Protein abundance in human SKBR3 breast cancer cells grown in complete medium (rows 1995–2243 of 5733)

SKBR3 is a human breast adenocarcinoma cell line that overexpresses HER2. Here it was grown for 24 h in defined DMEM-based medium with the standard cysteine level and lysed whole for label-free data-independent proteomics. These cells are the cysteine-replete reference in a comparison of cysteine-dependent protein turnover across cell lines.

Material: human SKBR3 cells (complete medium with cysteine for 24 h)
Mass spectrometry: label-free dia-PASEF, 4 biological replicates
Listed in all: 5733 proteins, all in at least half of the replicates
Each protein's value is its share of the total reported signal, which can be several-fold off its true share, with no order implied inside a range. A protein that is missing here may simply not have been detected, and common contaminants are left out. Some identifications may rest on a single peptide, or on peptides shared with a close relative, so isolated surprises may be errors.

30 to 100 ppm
gene	description
ACAT2	Acetyl-CoA acetyltransferase, cytosolic
ACY1	Aminoacylase-1
ACYP1	Acylphosphatase-1
ADGRE5	Adhesion G protein-coupled receptor E5
ADGRG6	Adhesion G-protein coupled receptor G6
ADSS2	Adenylosuccinate synthetase isozyme 2
AGK	Acylglycerol kinase, mitochondrial
AHCYL1	S-adenosylhomocysteine hydrolase-like protein 1
AKAP8	A-kinase anchor protein 8
AKR1E2	1,5-anhydro-D-fructose reductase
AKR7A2	Aflatoxin B1 aldehyde reductase member 2
ALCAM	CD166 antigen
ALDH9A1	4-trimethylaminobutyraldehyde dehydrogenase
ANXA3	Annexin A3
APP	Amyloid-beta precursor protein
APPL1	DCC-interacting protein 13-alpha
ARF6	ADP-ribosylation factor 6
ARHGEF16	Rho guanine nucleotide exchange factor 16
ARHGEF7	Rho guanine nucleotide exchange factor 7
ARL1	ADP-ribosylation factor-like protein 1
ASL	Argininosuccinate lyase
ATP5MF	ATP synthase F(0) complex subunit f, mitochondrial
AVEN	Cell death regulator Aven
BCAS2	Pre-mRNA-splicing factor SPF27
BID	BH3-interacting domain death agonist
BIN1	Myc box-dependent-interacting protein 1
BLOC1S5	Biogenesis of lysosome-related organelles complex 1 subunit 5
BLTP3B	Bridge-like lipid transfer protein family member 3B
BMS1	Ribosome biogenesis protein BMS1 homolog
BPNT2	Golgi-resident adenosine 3',5'-bisphosphate 3'-phosphatase
BRAT1	Integrator complex assembly factor BRAT1
BRD4	Bromodomain-containing protein 4
C2CD2	C2 domain-containing protein 2
C2orf49	Ashwin
CAMSAP3	Calmodulin-regulated spectrin-associated protein 3
CCNK	Cyclin-K
CHMP2A	Charged multivesicular body protein 2a
CISD2	CDGSH iron-sulfur domain-containing protein 2
CLASP1	CLIP-associating protein 1
CLDN3	Claudin-3
CLIC3	Chloride intracellular channel protein 3
CLIC4	Chloride intracellular channel protein 4
CMC4	Cx9C motif-containing protein 4
CMSS1	Protein CMSS1
CNN2	Calponin-2
CNPY3	Protein canopy homolog 3
COL9A2	Collagen alpha-2(IX) chain
COPG2	Coatomer subunit gamma-2
COQ8A	Atypical kinase COQ8A, mitochondrial
CPPED1	Serine/threonine-protein phosphatase CPPED1
CPS1	Carbamoyl-phosphate synthase [ammonia], mitochondrial
CUX1	Homeobox protein cut-like 1
DBT	Lipoamide acyltransferase component of branched-chain alpha-keto acid dehydrogenase complex, mitochondrial
DDX10	Probable ATP-dependent RNA helicase DDX10
DDX6	Probable ATP-dependent RNA helicase DDX6
DNAJA3	DnaJ homolog subfamily A member 3, mitochondrial
DNAJB2	DnaJ homolog subfamily B member 2
DNAJB4	DnaJ homolog subfamily B member 4
DNAJC17	DnaJ homolog subfamily C member 17
DNM1L	Dynamin-1-like protein
DNMT1	DNA (cytosine-5)-methyltransferase 1
DPH1	2-(3-amino-3-carboxypropyl)histidine synthase subunit 1
DTNBP1	Dysbindin
EAPP	E2F-associated phosphoprotein
ECH1	Delta(3,5)-Delta(2,4)-dienoyl-CoA isomerase, mitochondrial
EDC4	Enhancer of mRNA-decapping protein 4
EI24	Etoposide-induced protein 2.4 homolog
EIF1AD	Probable RNA-binding protein EIF1AD
EIF3F	Eukaryotic translation initiation factor 3 subunit F
ELOA	Elongin-A
EXOSC7	Exosome complex component RRP42
EXPH5	Exophilin-5
FLOT2	Flotillin-2
FXN	Frataxin, mitochondrial
GFPT1	Glutamine--fructose-6-phosphate aminotransferase [isomerizing] 1
GGA1	ADP-ribosylation factor-binding protein GGA1
GLUD1	Glutamate dehydrogenase 1, mitochondrial
GNG5	Guanine nucleotide-binding protein G(I)/G(S)/G(O) subunit gamma-5
GOLM2	Protein GOLM2
GPD1L	Glycerol-3-phosphate dehydrogenase 1-like protein
GSR	Glutathione reductase, mitochondrial
GUK1	Guanylate kinase
HCCS	Holocytochrome c-type synthase
HEXB	Beta-hexosaminidase subunit beta
HID1	Protein HID1
HK2	Hexokinase-2
HSDL2	Hydroxysteroid dehydrogenase-like protein 2
IDI1	Isopentenyl-diphosphate Delta-isomerase 1
ILF2	Interleukin enhancer-binding factor 2
ILVBL	2-hydroxyacyl-CoA lyase 2
INTS12	Integrator complex subunit 12
IRF2BPL	Probable E3 ubiquitin-protein ligase IRF2BPL
ISYNA1	Inositol-3-phosphate synthase 1
IWS1	Protein IWS1 homolog
JUND	Transcription factor JunD
KDM3B	Lysine-specific demethylase 3B
KIF2A	Kinesin-like protein KIF2A
KIFC1	Kinesin-like protein KIFC1
KPNA1	Importin subunit alpha-5
L1CAM	Neural cell adhesion molecule L1
LGMN	Legumain
LRPAP1	Alpha-2-macroglobulin receptor-associated protein
LRRK1	Leucine-rich repeat serine/threonine-protein kinase 1
LSM6	U6 snRNA-associated Sm-like protein LSm6
LTA4H	Leukotriene A-4 hydrolase
MAT2B	Methionine adenosyltransferase 2 subunit beta
MB	Myoglobin
MCCC2	Methylcrotonoyl-CoA carboxylase beta chain, mitochondrial
MCEE	Methylmalonyl-CoA epimerase, mitochondrial
MCM4	DNA replication licensing factor MCM4
MECP2	Methyl-CpG-binding protein 2
MED1	Mediator of RNA polymerase II transcription subunit 1
MICALL2	MICAL-like protein 2
MPHOSPH8	M-phase phosphoprotein 8
MPRIP	Myosin phosphatase Rho-interacting protein
MPZL1	Myelin protein zero-like protein 1
MRPL14	Large ribosomal subunit protein uL14m
MRPL46	Large ribosomal subunit protein mL46
MRPS18B	Small ribosomal subunit protein mS40
MRPS18C	Small ribosomal subunit protein bS18m
MRPS22	Small ribosomal subunit protein mS22
MYG1	MYG1 exonuclease
NAXE	NAD(P)H-hydrate epimerase
NCOA3	Nuclear receptor coactivator 3
NCOR2	Nuclear receptor corepressor 2
NDUFB3	NADH dehydrogenase [ubiquinone] 1 beta subcomplex subunit 3
NDUFB5	NADH dehydrogenase [ubiquinone] 1 beta subcomplex subunit 5, mitochondrial
NDUFB6	NADH dehydrogenase [ubiquinone] 1 beta subcomplex subunit 6
NECAP2	Adaptin ear-binding coat-associated protein 2
NECTIN1	Nectin-1
NECTIN2	Nectin-2
NECTIN4	Nectin-4
NFATC2IP	NFATC2-interacting protein
NKAP	NF-kappa-B-activating protein
NKRF	NF-kappa-B-repressing factor
NPEPPS	Puromycin-sensitive aminopeptidase
NUBP2	Cytosolic Fe-S cluster assembly factor NUBP2
NVL	Nuclear valosin-containing protein-like
OS9	Protein OS-9
PARD6B	Partitioning defective 6 homolog beta
PDE4D	3',5'-cyclic-AMP phosphodiesterase 4D
PDHX	Pyruvate dehydrogenase protein X component, mitochondrial
PDLIM7	PDZ and LIM domain protein 7
PDRG1	p53 and DNA damage-regulated protein 1
PDS5A	Sister chromatid cohesion protein PDS5 homolog A
PFKFB2	6-phosphofructo-2-kinase/fructose-2,6-bisphosphatase 2
PFKM	ATP-dependent 6-phosphofructokinase, muscle type
PFN2	Profilin-2
PGP	Glycerol-3-phosphate phosphatase
PHC2	Polyhomeotic-like protein 2
PHF14	PHD finger protein 14
PHF6	PHD finger protein 6
PHIP	PH-interacting protein
PI4KB	Phosphatidylinositol 4-kinase beta
PICALM	Phosphatidylinositol-binding clathrin assembly protein
PIK3C2B	Phosphatidylinositol 4-phosphate 3-kinase C2 domain-containing subunit beta
PIN4	Peptidyl-prolyl cis-trans isomerase NIMA-interacting 4
PKIA	cAMP-dependent protein kinase inhibitor alpha
PLP2	Proteolipid protein 2
POLD3	DNA polymerase delta subunit 3
PPID	Peptidyl-prolyl cis-trans isomerase D
PPM1B	Protein phosphatase 1B
PPP1CA	Serine/threonine-protein phosphatase PP1-alpha catalytic subunit
PPP1R8	Nuclear inhibitor of protein phosphatase 1
PPP2CB	Serine/threonine-protein phosphatase 2A catalytic subunit beta isoform
PPP4R1	Serine/threonine-protein phosphatase 4 regulatory subunit 1
PPP4R3A	Serine/threonine-protein phosphatase 4 regulatory subunit 3A
PPP5C	Serine/threonine-protein phosphatase 5
PRPF19	Pre-mRNA-processing factor 19
PSMB2	Proteasome subunit beta type-2
PSMD13	26S proteasome non-ATPase regulatory subunit 13
PSMG1	Proteasome assembly chaperone 1
PVR	Poliovirus receptor
QARS1	Glutamine--tRNA ligase
RAB13	Ras-related protein Rab-13
RAB3D	Ras-related protein Rab-3D
RABGAP1	Rab GTPase-activating protein 1
RACGAP1	Rac GTPase-activating protein 1
RAD50	DNA repair protein RAD50
RANBP9	Ran-binding protein 9
RAP1GAP	Rap1 GTPase-activating protein 1
RBIS	Ribosomal biogenesis factor
RBM26	RNA-binding protein 26
RCC2	Protein RCC2
RCOR1	REST corepressor 1
REPIN1	DNA-binding protein REPIN1
RMDN3	Regulator of microtubule dynamics protein 3
RNF40	E3 ubiquitin-protein ligase BRE1B
RNMT	mRNA cap guanine-N(7) methyltransferase
RRP12	RRP12-like protein
RRP9	U3 small nucleolar RNA-interacting protein 2
RSL24D1	Probable ribosome biogenesis protein RLP24
SCAF11	Protein SCAF11
SCARB1	Scavenger receptor class B member 1
SDC1	Syndecan-1
SEC62	Translocation protein SEC62
SEPHS1	Selenide, water dikinase 1
SEPTIN6	Septin-6
SLAIN2	SLAIN motif-containing protein 2
SLC25A1	Tricarboxylate transport protein, mitochondrial
SLC5A6	Sodium-dependent multivitamin transporter
SNRPE	Small nuclear ribonucleoprotein E
SNX18	Sorting nexin-18
SPAG7	Sperm-associated antigen 7
SRPRA	Signal recognition particle receptor subunit alpha
STAT3	Signal transducer and activator of transcription 3
STX12	Syntaxin-12
SUGP1	SURP and G-patch domain-containing protein 1
SUGP2	SURP and G-patch domain-containing protein 2
SYF2	Pre-mRNA-splicing factor SYF2
SYNJ1	Synaptojanin-1
TACO1	Translational activator of cytochrome c oxidase 1
TAF10	Transcription initiation factor TFIID subunit 10
TECR	Very-long-chain enoyl-CoA reductase
TFF3	Trefoil factor 3
THOC3	THO complex subunit 3
TIPRL	TIP41-like protein
TMED4	Transmembrane emp24 domain-containing protein 4
TMED8	Protein TMED8
TMEM109	Voltage-gated monoatomic cation channel TMEM109
TMEM87B	Transmembrane protein 87B
TMF1	TATA element modulatory factor
TOE1	Target of EGR1 protein 1
TOX4	TOX high mobility group box family member 4
TRAPPC3	Trafficking protein particle complex subunit 3
TRIP11	Thyroid receptor-interacting protein 11
TWF2	Twinfilin-2
UBE2C	Ubiquitin-conjugating enzyme E2 C
UBR4	E3 ubiquitin-protein ligase UBR4
UCHL5	Ubiquitin carboxyl-terminal hydrolase isozyme L5
UQCRC1	Cytochrome b-c1 complex subunit 1, mitochondrial
URI1	Unconventional prefoldin RPB5 interactor 1
UTP25	U3 small nucleolar RNA-associated protein 25 homolog
VDAC3	Non-selective voltage-gated ion channel VDAC3
VGLL1	Transcription cofactor vestigial-like protein 1
VMAC	Vimentin-type intermediate filament-associated coiled-coil protein
VTI1B	Vesicle transport through interaction with t-SNAREs homolog 1B
WBP4	WW domain-binding protein 4
WDR70	WD repeat-containing protein 70
YIPF4	Protein YIPF4
ZC3HC1	Zinc finger C3HC-type protein 1
ZFP91	E3 ubiquitin-protein ligase ZFP91
ZGPAT	Zinc finger CCCH-type with G patch domain-containing protein
ZKSCAN1	Zinc finger protein with KRAB and SCAN domains 1
ZMYND8	MYND-type zinc finger-containing chromatin reader ZMYND8
ZNF148	Zinc finger protein 148
ZNF346	Zinc finger protein 346
ZNF598	E3 ubiquitin-protein ligase ZNF598
ZNRF2	E3 ubiquitin-protein ligase ZNRF2